# Toxoplasma gondii TGGT1_209030 (Actin ACT1)

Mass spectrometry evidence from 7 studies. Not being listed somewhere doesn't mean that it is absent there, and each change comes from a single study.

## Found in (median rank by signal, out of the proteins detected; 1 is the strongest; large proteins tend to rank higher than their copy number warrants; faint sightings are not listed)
tachyzoites: #5 of 4400 (3 studies, 3 to 6)
cultured cells: #4 of 2600 (1 study)

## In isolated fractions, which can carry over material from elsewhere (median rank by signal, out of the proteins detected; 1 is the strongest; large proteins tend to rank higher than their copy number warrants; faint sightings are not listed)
tachyzoites, exosomes: #3 of 320 (1 study)
tachyzoites, ectosomes: #3 of 230 (1 study)
tachyzoites, secreted proteins: #9 of 610 (1 study)
tachyzoites, vesicle-depleted supernatant: #11 of 510 (1 study)
tachyzoites, cytoskeleton: #28 of 980 (1 study)

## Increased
Toxoplasma gondii infection vs uninfected, in cultured human cells: 1300× (n=6)